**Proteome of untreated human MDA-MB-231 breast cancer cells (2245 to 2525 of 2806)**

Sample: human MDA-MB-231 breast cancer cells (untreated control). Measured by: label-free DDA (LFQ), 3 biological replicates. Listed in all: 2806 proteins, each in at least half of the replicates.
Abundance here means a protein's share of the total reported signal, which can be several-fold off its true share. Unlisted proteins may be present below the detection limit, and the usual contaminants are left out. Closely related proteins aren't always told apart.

| rank | gene name | protein name | amount (ppm) | found in |
| --- | --- | --- | --- | --- |
| 2245 | NVL | Nuclear valosin-containing protein-like | 34 | 3/3 |
| 2246 | S100A16 | Protein S100-A16 | 34 | 3/3 |
| 2247 | MRPS7 | Small ribosomal subunit protein uS7m | 34 | 3/3 |
| 2248 | MAFF | Transcription factor MafF | 34 | 3/3 |
| 2249 | DENR | Density-regulated protein | 34 | 3/3 |
| 2250 | B4GAT1 | Beta-1,4-glucuronyltransferase 1 | 34 | 3/3 |
| 2251 | NASP | Nuclear autoantigenic sperm protein | 34 | 3/3 |
| 2252 | RAB5B | Ras-related protein Rab-5B | 34 | 3/3 |
| 2253 | TMEM87B | Transmembrane protein 87B | 34 | 3/3 |
| 2254 | PANX1 | Pannexin-1 | 34 | 3/3 |
| 2255 | KLC1 | Kinesin light chain 1 | 34 | 3/3 |
| 2256 | LIMS1 | LIM and senescent cell antigen-like-containing domain protein 1 | 33 | 2/3 |
| 2257 | GALNT1 | Polypeptide N-acetylgalactosaminyltransferase 1 | 33 | 3/3 |
| 2258 | EXOSC7 | Exosome complex component RRP42 | 33 | 3/3 |
| 2259 | SNX7 | Sorting nexin-7 | 33 | 3/3 |
| 2260 | MICU1 | Calcium uptake protein 1, mitochondrial | 33 | 2/3 |
| 2261 | SRPK1 | SRSF protein kinase 1 | 33 | 3/3 |
| 2262 | MET | Hepatocyte growth factor receptor | 33 | 3/3 |
| 2263 | LRRC8D | Volume-regulated anion channel subunit LRRC8D | 33 | 3/3 |
| 2264 | WDR26 | WD repeat-containing protein 26 | 33 | 3/3 |
| 2265 | PEX6 | Peroxisomal ATPase PEX6 | 33 | 3/3 |
| 2266 | YAP1 | Transcriptional coactivator YAP1 | 33 | 3/3 |
| 2267 | PDCD5 | Programmed cell death protein 5 | 33 | 3/3 |
| 2268 | TGFB1 | Transforming growth factor beta-1 proprotein | 33 | 3/3 |
| 2269 | KIAA2013 | Uncharacterized protein KIAA2013 | 33 | 3/3 |
| 2270 | CSNK2A2 | Casein kinase II subunit alpha' | 33 | 2/3 |
| 2271 | GTPBP10 | GTP-binding protein 10 | 33 | 3/3 |
| 2272 | FAT1 | Protocadherin Fat 1 | 33 | 3/3 |
| 2273 | VPS37B | Vacuolar protein sorting-associated protein 37B | 33 | 2/3 |
| 2274 | PRKAA1 | 5'-AMP-activated protein kinase catalytic subunit alpha-1 | 32 | 3/3 |
| 2275 | LARP1 | La-related protein 1 | 32 | 3/3 |
| 2276 | FAM91A1 | Protein FAM91A1 | 32 | 2/3 |
| 2277 | B3GLCT | Beta-1,3-glucosyltransferase | 32 | 3/3 |
| 2278 | ANKHD1 | Ankyrin repeat and KH domain-containing protein 1 | 32 | 3/3 |
| 2279 | LSR | Lipolysis-stimulated lipoprotein receptor | 32 | 3/3 |
| 2280 | POLR2I | DNA-directed RNA polymerase II subunit RPB9 | 32 | 3/3 |
| 2281 | NADK2 | NAD kinase 2, mitochondrial | 32 | 3/3 |
| 2282 | DAGLB | Diacylglycerol lipase-beta | 32 | 3/3 |
| 2283 | ATAD3B | ATPase family AAA domain-containing protein 3B | 32 | 3/3 |
| 2284 | SMC1A | Structural maintenance of chromosomes protein 1A | 32 | 3/3 |
| 2285 | OXSM | 3-oxoacyl-[acyl-carrier-protein] synthase, mitochondrial | 32 | 3/3 |
| 2286 | ANAPC7 | Anaphase-promoting complex subunit 7 | 32 | 3/3 |
| 2287 | MGAT1 | Alpha-1,3-mannosyl-glycoprotein 2-beta-N-acetylglucosaminyltransferase | 32 | 2/3 |
| 2288 | MCM2 | DNA replication licensing factor MCM2 | 32 | 3/3 |
| 2289 | SCFD2 | Sec1 family domain-containing protein 2 | 32 | 3/3 |
| 2290 | EHMT2 | Histone-lysine N-methyltransferase EHMT2 | 32 | 3/3 |
| 2291 | PSMD3 | 26S proteasome non-ATPase regulatory subunit 3 | 32 | 3/3 |
| 2292 | NME3 | Nucleoside diphosphate kinase 3 | 32 | 3/3 |
| 2293 | LRRC8C | Volume-regulated anion channel subunit LRRC8C | 32 | 3/3 |
| 2294 | SEC23B | Protein transport protein Sec23B | 32 | 3/3 |
| 2295 | CANT1 | Soluble calcium-activated nucleotidase 1 | 32 | 3/3 |
| 2296 | GOLM2 | Protein GOLM2 | 32 | 3/3 |
| 2297 | PLXNA1 | Plexin-A1 | 32 | 3/3 |
| 2298 | CAP2 | Adenylyl cyclase-associated protein 2 | 32 | 2/3 |
| 2299 | KLC2 | Kinesin light chain 2 | 32 | 3/3 |
| 2300 | RBM42 | RNA-binding protein 42 | 32 | 3/3 |
| 2301 | ALG1 | Chitobiosyldiphosphodolichol beta-mannosyltransferase | 32 | 2/3 |
| 2302 | SGTA | Small glutamine-rich tetratricopeptide repeat-containing protein alpha | 32 | 3/3 |
| 2303 | INTS9 | Integrator complex subunit 9 | 32 | 3/3 |
| 2304 | CENPF | Centromere protein F | 32 | 3/3 |
| 2305 | RAB32 | Ras-related protein Rab-32 | 32 | 3/3 |
| 2306 | CERS2 | Ceramide synthase 2 | 32 | 3/3 |
| 2307 | HTATSF1 | 17S U2 SnRNP complex component HTATSF1 | 32 | 3/3 |
| 2308 | FAR1 | Fatty acyl-CoA reductase 1 | 32 | 3/3 |
| 2309 | COASY | Bifunctional coenzyme A synthase | 31 | 3/3 |
| 2310 | EED | Polycomb protein EED | 31 | 3/3 |
| 2311 | CARS1 | Cysteine--tRNA ligase, cytoplasmic | 31 | 3/3 |
| 2312 | CIAO2B | Cytosolic iron-sulfur assembly component 2B | 31 | 3/3 |
| 2313 | NLN | Neurolysin, mitochondrial | 31 | 3/3 |
| 2314 | ATP6V0A2 | V-type proton ATPase 116 kDa subunit a 2 | 31 | 3/3 |
| 2315 | CCDC51 | Mitochondrial potassium channel | 31 | 3/3 |
| 2316 | FAM234A | Protein FAM234A | 31 | 3/3 |
| 2317 | MYO18A | Unconventional myosin-XVIIIa | 31 | 3/3 |
| 2318 | BAIAP2L1 | BAR/IMD domain-containing adapter protein 2-like 1 | 31 | 3/3 |
| 2319 | GIPC1 | PDZ domain-containing protein GIPC1 | 31 | 2/3 |
| 2320 | RAB2B | Ras-related protein Rab-2B | 31 | 2/3 |
| 2321 | DHX30 | ATP-dependent RNA helicase DHX30 | 31 | 3/3 |
| 2322 | UBE2L6 | Ubiquitin/ISG15-conjugating enzyme E2 L6 | 31 | 2/3 |
| 2323 | C19orf25 | UPF0449 protein C19orf25 | 31 | 2/3 |
| 2324 | EWSR1 | RNA-binding protein EWS | 31 | 3/3 |
| 2325 | PFDN6 | Prefoldin subunit 6 | 31 | 3/3 |
| 2326 | REEP5 | Receptor expression-enhancing protein 5 | 31 | 3/3 |
| 2327 | PPP1R14B | Protein phosphatase 1 regulatory subunit 14B | 31 | 2/3 |
| 2328 | SNAP29 | Synaptosomal-associated protein 29 | 31 | 3/3 |
| 2329 | URB2 | Unhealthy ribosome biogenesis protein 2 homolog | 31 | 3/3 |
| 2330 | ENPP4 | Bis(5'-adenosyl)-triphosphatase ENPP4 | 30 | 3/3 |
| 2331 | NCOA4 | Nuclear receptor coactivator 4 | 30 | 3/3 |
| 2332 | EIF2B5 | Translation initiation factor eIF2B subunit epsilon | 30 | 3/3 |
| 2333 | PIP4K2A | Phosphatidylinositol 5-phosphate 4-kinase type-2 alpha | 30 | 3/3 |
| 2334 | SLC25A1 | Tricarboxylate transport protein, mitochondrial | 30 | 3/3 |
| 2335 | CLPTM1 | Putative lipid scramblase CLPTM1 | 30 | 3/3 |
| 2336 | SMARCA5 | SWI/SNF-related matrix-associated actin-dependent regulator of chromatin subfamily A member 5 | 30 | 3/3 |
| 2337 | YTHDF1 | YTH domain-containing family protein 1 | 30 | 3/3 |
| 2338 | CNOT1 | CCR4-NOT transcription complex subunit 1 | 30 | 3/3 |
| 2339 | DDX54 | ATP-dependent RNA helicase DDX54 | 30 | 3/3 |
| 2340 | SUPT6H | Transcription elongation factor SPT6 | 30 | 3/3 |
| 2341 | STX17 | Syntaxin-17 | 30 | 3/3 |
| 2342 | MCM7 | DNA replication licensing factor MCM7 | 30 | 3/3 |
| 2343 | OXCT1 | Succinyl-CoA:3-ketoacid coenzyme A transferase 1, mitochondrial | 30 | 3/3 |
| 2344 | ABCF1 | ATP-binding cassette sub-family F member 1 | 30 | 3/3 |
| 2345 | PLCD3 | 1-phosphatidylinositol 4,5-bisphosphate phosphodiesterase delta-3 | 30 | 3/3 |
| 2346 | RTN4IP1 | NAD(P)H oxidoreductase RTN4IP1, mitochondrial | 30 | 3/3 |
| 2347 | NOL9 | Polynucleotide 5'-hydroxyl-kinase NOL9 | 30 | 3/3 |
| 2348 | MRRF | Ribosome-recycling factor, mitochondrial | 30 | 3/3 |
| 2349 | PPIH | Peptidyl-prolyl cis-trans isomerase H | 30 | 3/3 |
| 2350 | BMP2K | BMP-2-inducible protein kinase | 30 | 3/3 |
| 2351 | VAC14 | Protein VAC14 homolog | 30 | 3/3 |
| 2352 | MAP4K4 | Mitogen-activated protein kinase kinase kinase kinase 4 | 30 | 3/3 |
| 2353 | SEL1L | Protein sel-1 homolog 1 | 30 | 2/3 |
| 2354 | COPS7A | COP9 signalosome complex subunit 7a | 30 | 3/3 |
| 2355 | ACSF2 | Medium-chain acyl-CoA ligase ACSF2, mitochondrial | 30 | 3/3 |
| 2356 | WDR36 | WD repeat-containing protein 36 | 30 | 3/3 |
| 2357 | ATP6V1H | V-type proton ATPase subunit H | 30 | 2/3 |
| 2358 | EMD | Emerin | 30 | 3/3 |
| 2359 | NUCKS1 | Nuclear ubiquitous casein and cyclin-dependent kinase substrate 1 | 30 | 3/3 |
| 2360 | FOSL1 | Fos-related antigen 1 | 30 | 2/3 |
| 2361 | CIAO1 | Probable cytosolic iron-sulfur protein assembly protein CIAO1 | 29 | 3/3 |
| 2362 | MPZL1 | Myelin protein zero-like protein 1 | 29 | 3/3 |
| 2363 | VASP | Vasodilator-stimulated phosphoprotein | 29 | 3/3 |
| 2364 | WARS2 | Tryptophan--tRNA ligase, mitochondrial | 29 | 2/3 |
| 2365 | UTP6 | U3 small nucleolar RNA-associated protein 6 homolog | 29 | 3/3 |
| 2366 | MAN1A1 | Mannosyl-oligosaccharide 1,2-alpha-mannosidase IA | 29 | 3/3 |
| 2367 | CAVIN3 | Caveolae-associated protein 3 | 29 | 3/3 |
| 2368 | PDXDC1 | Pyridoxal-dependent decarboxylase domain-containing protein 1 | 29 | 3/3 |
| 2369 | SPATS2L | SPATS2-like protein | 29 | 3/3 |
| 2370 | LNPK | Endoplasmic reticulum junction formation protein lunapark | 29 | 3/3 |
| 2371 | RFC5 | Replication factor C subunit 5 | 29 | 3/3 |
| 2372 | AP2S1 | AP-2 complex subunit sigma | 29 | 2/3 |
| 2373 | KIF23 | Kinesin-like protein KIF23 | 29 | 3/3 |
| 2374 | REPS1 | RalBP1-associated Eps domain-containing protein 1 | 29 | 2/3 |
| 2375 | IFI35 | Interferon-induced 35 kDa protein | 29 | 3/3 |
| 2376 | PNPLA8 | Calcium-independent phospholipase A2-gamma | 29 | 2/3 |
| 2377 | PLRG1 | Pleiotropic regulator 1 | 29 | 3/3 |
| 2378 | GTF2H1 | General transcription factor IIH subunit 1 | 29 | 3/3 |
| 2379 | ACBD5 | Acyl-CoA-binding domain-containing protein 5 | 29 | 3/3 |
| 2380 | MRPL22 | Large ribosomal subunit protein uL22m | 29 | 3/3 |
| 2381 | COX11 | Cytochrome c oxidase assembly protein COX11, mitochondrial | 29 | 3/3 |
| 2382 | EHD4 | EH domain-containing protein 4 | 29 | 2/3 |
| 2383 | TNPO3 | Transportin-3 | 29 | 3/3 |
| 2384 | DNAJB4 | DnaJ homolog subfamily B member 4 | 29 | 2/3 |
| 2385 | GALNT5 | Polypeptide N-acetylgalactosaminyltransferase 5 | 29 | 2/3 |
| 2386 | JUNB | Transcription factor JunB | 29 | 3/3 |
| 2387 | XPR1 | Solute carrier family 53 member 1 | 29 | 2/3 |
| 2388 | ABHD14B | Putative protein-lysine deacylase ABHD14B | 29 | 2/3 |
| 2389 | CPSF4 | Cleavage and polyadenylation specificity factor subunit 4 | 29 | 3/3 |
| 2390 | HOOK3 | Protein Hook homolog 3 | 29 | 3/3 |
| 2391 | NOC4L | Nucleolar complex protein 4 homolog | 29 | 3/3 |
| 2392 | WDR89 | WD repeat-containing protein 89 | 29 | 3/3 |
| 2393 | NDUFA11 | NADH dehydrogenase [ubiquinone] 1 alpha subcomplex subunit 11 | 28 | 3/3 |
| 2394 | ZDHHC3 | Palmitoyltransferase ZDHHC3 | 28 | 2/3 |
| 2395 | NFIC | Nuclear factor 1 C-type | 28 | 3/3 |
| 2396 | TCERG1 | Transcription elongation regulator 1 | 28 | 3/3 |
| 2397 | PCNP | PEST proteolytic signal-containing nuclear protein | 28 | 3/3 |
| 2398 | UBR4 | E3 ubiquitin-protein ligase UBR4 | 28 | 3/3 |
| 2399 | COA7 | Cytochrome c oxidase assembly factor 7 | 28 | 3/3 |
| 2400 | RBBP5 | Retinoblastoma-binding protein 5 | 28 | 2/3 |
| 2401 | ACAD11 | Acyl-CoA dehydrogenase family member 11 | 28 | 2/3 |
| 2402 | CDK5 | Cyclin-dependent kinase 5 | 28 | 3/3 |
| 2403 | ACADSB | Short/branched chain specific acyl-CoA dehydrogenase, mitochondrial | 28 | 3/3 |
| 2404 | ATP6V1C1 | V-type proton ATPase subunit C 1 | 28 | 3/3 |
| 2405 | LARS2 | Leucine--tRNA ligase, mitochondrial | 28 | 3/3 |
| 2406 | POLE3 | DNA polymerase epsilon subunit 3 | 28 | 3/3 |
| 2407 | KYNU | Kynureninase | 28 | 3/3 |
| 2408 | DDX42 | ATP-dependent RNA helicase DDX42 | 28 | 3/3 |
| 2409 | UGDH | UDP-glucose 6-dehydrogenase | 28 | 3/3 |
| 2410 | PDLIM4 | PDZ and LIM domain protein 4 | 28 | 3/3 |
| 2411 | MEAF6 | Chromatin modification-related protein MEAF6 | 28 | 3/3 |
| 2412 | USP39 | Ubiquitin carboxyl-terminal hydrolase 39 | 28 | 3/3 |
| 2413 | ULBP3 | UL16-binding protein 3 | 28 | 3/3 |
| 2414 | MRPS2 | Small ribosomal subunit protein uS2m | 28 | 2/3 |
| 2415 | ARID2 | AT-rich interactive domain-containing protein 2 | 28 | 3/3 |
| 2416 | HEXIM1 | Protein HEXIM1 | 28 | 3/3 |
| 2417 | UBA6 | Ubiquitin-like modifier-activating enzyme 6 | 28 | 3/3 |
| 2418 | DPM1 | Dolichol-phosphate mannosyltransferase subunit 1 | 27 | 2/3 |
| 2419 | SIN3A | Paired amphipathic helix protein Sin3a | 27 | 3/3 |
| 2420 | WDR33 | pre-mRNA 3' end processing protein WDR33 | 27 | 3/3 |
| 2421 | BRD4 | Bromodomain-containing protein 4 | 27 | 3/3 |
| 2422 | SAP30BP | SAP30-binding protein | 27 | 3/3 |
| 2423 | ATXN10 | Ataxin-10 | 27 | 3/3 |
| 2424 | CDC27 | Cell division cycle protein 27 homolog | 27 | 2/3 |
| 2425 | SWAP70 | Switch-associated protein 70 | 27 | 3/3 |
| 2426 | MSRA | Mitochondrial peptide methionine sulfoxide reductase | 27 | 3/3 |
| 2427 | DDX56 | Probable ATP-dependent RNA helicase DDX56 | 27 | 2/3 |
| 2428 | DDX50 | ATP-dependent RNA helicase DDX50 | 27 | 2/3 |
| 2429 | TRNT1 | CCA tRNA nucleotidyltransferase 1, mitochondrial | 27 | 3/3 |
| 2430 | CUL4A | Cullin-4A | 27 | 3/3 |
| 2431 | ADGRG6 | Adhesion G-protein coupled receptor G6 | 27 | 3/3 |
| 2432 | COPS9 | COP9 signalosome complex subunit 9 | 27 | 2/3 |
| 2433 | RECQL | ATP-dependent DNA helicase Q1 | 27 | 3/3 |
| 2434 | CPSF7 | Cleavage and polyadenylation specificity factor subunit 7 | 27 | 3/3 |
| 2435 | MRPS10 | Small ribosomal subunit protein uS10m | 27 | 2/3 |
| 2436 | SNW1 | SNW domain-containing protein 1 | 27 | 3/3 |
| 2437 | ELP1 | Elongator complex protein 1 | 27 | 3/3 |
| 2438 | DDAH2 | Putative hydrolase DDAH2 | 27 | 3/3 |
| 2439 | ALDH16A1 | Aldehyde dehydrogenase family 16 member A1 | 27 | 2/3 |
| 2440 | WAPL | Wings apart-like protein homolog | 27 | 3/3 |
| 2441 | NAA15 | N-alpha-acetyltransferase 15, NatA auxiliary subunit | 27 | 3/3 |
| 2442 | AK1 | Adenylate kinase isoenzyme 1 | 27 | 3/3 |
| 2443 | HMGB3 | High mobility group protein B3 | 27 | 3/3 |
| 2444 | MED24 | Mediator of RNA polymerase II transcription subunit 24 | 27 | 2/3 |
| 2445 | SP140L | Nuclear body protein SP140-like protein | 27 | 3/3 |
| 2446 | NCAPD2 | Condensin complex subunit 1 | 27 | 3/3 |
| 2447 | COX20 | Cytochrome c oxidase assembly protein COX20, mitochondrial | 26 | 3/3 |
| 2448 | PPP4R1 | Serine/threonine-protein phosphatase 4 regulatory subunit 1 | 26 | 3/3 |
| 2449 | CHAF1B | Chromatin assembly factor 1 subunit B | 26 | 3/3 |
| 2450 | NUDCD2 | NudC domain-containing protein 2 | 26 | 3/3 |
| 2451 | SPAG1 | Sperm-associated antigen 1 | 26 | 3/3 |
| 2452 | GIGYF2 | GRB10-interacting GYF protein 2 | 26 | 3/3 |
| 2453 | HK2 | Hexokinase-2 | 26 | 3/3 |
| 2454 | GOPC | Golgi-associated PDZ and coiled-coil motif-containing protein | 26 | 2/3 |
| 2455 | FTH1 | Ferritin heavy chain | 26 | 2/3 |
| 2456 | STX3 | Syntaxin-3 | 26 | 3/3 |
| 2457 | CRIM1 | Cysteine-rich motor neuron 1 protein | 26 | 3/3 |
| 2458 | ABCC4 | ATP-binding cassette sub-family C member 4 | 26 | 2/3 |
| 2459 | BZW1 | eIF5-mimic protein 2 | 26 | 3/3 |
| 2460 | IGBP1 | Immunoglobulin-binding protein 1 | 26 | 3/3 |
| 2461 | SPTLC2 | Serine palmitoyltransferase 2 | 26 | 3/3 |
| 2462 | HIP1 | Huntingtin-interacting protein 1 | 26 | 3/3 |
| 2463 | KIDINS220 | Kinase D-interacting substrate of 220 kDa | 26 | 3/3 |
| 2464 | CRKL | Crk-like protein | 26 | 3/3 |
| 2465 | PREP | Prolyl endopeptidase | 26 | 3/3 |
| 2466 | STAU1 | Double-stranded RNA-binding protein Staufen homolog 1 | 26 | 2/3 |
| 2467 | TPCN1 | Two pore channel protein 1 | 26 | 2/3 |
| 2468 | MIA2 | Melanoma inhibitory activity protein 2 | 26 | 3/3 |
| 2469 | RBM12B | RNA-binding protein 12B | 26 | 3/3 |
| 2470 | WBP2 | WW domain-binding protein 2 | 26 | 3/3 |
| 2471 | YIPF6 | Protein YIPF6 | 26 | 2/3 |
| 2472 | ADAM15 | Disintegrin and metalloproteinase domain-containing protein 15 | 26 | 3/3 |
| 2473 | TIMM10B | Mitochondrial import inner membrane translocase subunit Tim10 B | 25 | 2/3 |
| 2474 | VTI1B | Vesicle transport through interaction with t-SNAREs homolog 1B | 25 | 2/3 |
| 2475 | PRKCI | Protein kinase C iota type | 25 | 3/3 |
| 2476 | SAE1 | SUMO-activating enzyme subunit 1 | 25 | 2/3 |
| 2477 | TMEM30A | Cell cycle control protein 50A | 25 | 3/3 |
| 2478 | ITPA | Inosine triphosphate pyrophosphatase | 25 | 3/3 |
| 2479 | ATP13A1 | Endoplasmic reticulum transmembrane helix translocase | 25 | 3/3 |
| 2480 | STK26 | Serine/threonine-protein kinase 26 | 25 | 3/3 |
| 2481 | SREK1 | Splicing regulatory glutamine/lysine-rich protein 1 | 25 | 2/3 |
| 2482 | VEZT | Vezatin | 25 | 3/3 |
| 2483 | DERA | Deoxyribose-phosphate aldolase | 25 | 2/3 |
| 2484 | URB1 | Nucleolar pre-ribosomal-associated protein 1 | 25 | 3/3 |
| 2485 | TTF2 | Transcription termination factor 2 | 25 | 3/3 |
| 2486 | STX2 | Syntaxin-2 | 25 | 3/3 |
| 2487 | SHC1 | SHC-transforming protein 1 | 25 | 3/3 |
| 2488 | PLAA | Phospholipase A-2-activating protein | 25 | 3/3 |
| 2489 | TMX3 | Protein disulfide-isomerase TMX3 | 25 | 3/3 |
| 2490 | MRPL47 | Large ribosomal subunit protein uL29m | 25 | 2/3 |
| 2491 | CCDC6 | Coiled-coil domain-containing protein 6 | 25 | 3/3 |
| 2492 | SERPINB1 | Leukocyte elastase inhibitor | 25 | 3/3 |
| 2493 | PIGK | GPI-anchor transamidase | 25 | 3/3 |
| 2494 | STK4 | Serine/threonine-protein kinase 4 | 25 | 3/3 |
| 2495 | DNPEP | Aspartyl aminopeptidase | 25 | 3/3 |
| 2496 | RFX1 | MHC class II regulatory factor RFX1 | 25 | 2/3 |
| 2497 | EXOC1 | Exocyst complex component 1 | 25 | 3/3 |
| 2498 | RETSAT | All-trans-retinol 13,14-reductase | 25 | 3/3 |
| 2499 | NDUFS4 | NADH dehydrogenase [ubiquinone] iron-sulfur protein 4, mitochondrial | 25 | 2/3 |
| 2500 | SMAD3 | Mothers against decapentaplegic homolog 3 | 24 | 3/3 |
| 2501 | PPAT | Amidophosphoribosyltransferase | 24 | 2/3 |
| 2502 | TRIOBP | TRIO and F-actin-binding protein | 24 | 3/3 |
| 2503 | UAP1 | UDP-N-acetylhexosamine pyrophosphorylase | 24 | 2/3 |
| 2504 | SLC4A2 | Anion exchange protein 2 | 24 | 3/3 |
| 2505 | DCP1A | mRNA-decapping enzyme 1A | 24 | 3/3 |
| 2506 | WASF2 | Actin-binding protein WASF2 | 24 | 3/3 |
| 2507 | GPATCH4 | G patch domain-containing protein 4 | 24 | 3/3 |
| 2508 | STIM1 | Stromal interaction molecule 1 | 24 | 3/3 |
| 2509 | FNBP1 | Formin-binding protein 1 | 24 | 3/3 |
| 2510 | TOM1 | Target of Myb1 membrane trafficking protein | 24 | 2/3 |
| 2511 | PRPS2 | Ribose-phosphate pyrophosphokinase 2 | 24 | 2/3 |
| 2512 | ATP6V1F | V-type proton ATPase subunit F | 24 | 3/3 |
| 2513 | MAGED2/MAGED1 | Melanoma-associated antigen D2 | 24 | 3/3 |
| 2514 | TJP1 | Tight junction protein 1 | 24 | 3/3 |
| 2515 | THOC7 | THO complex subunit 7 | 24 | 3/3 |
| 2516 | TLR3 | Toll-like receptor 3 | 24 | 3/3 |
| 2517 | GALNT3 | Polypeptide N-acetylgalactosaminyltransferase 3 | 24 | 3/3 |
| 2518 | RRM2 | Ribonucleoside-diphosphate reductase subunit M2 | 24 | 2/3 |
| 2519 | BAK1 | Bcl-2 homologous antagonist/killer | 24 | 2/3 |
| 2520 | SMAP | Small acidic protein | 24 | 3/3 |
| 2521 | RPL28 | Large ribosomal subunit protein eL28 | 24 | 2/3 |
| 2522 | CRELD2 | Protein disulfide isomerase CRELD2 | 24 | 2/3 |
| 2523 | PRKACB | cAMP-dependent protein kinase catalytic subunit beta | 24 | 3/3 |
| 2524 | RFC3 | Replication factor C subunit 3 | 24 | 3/3 |
| 2525 | TIGAR | Fructose-2,6-bisphosphatase TIGAR | 24 | 2/3 |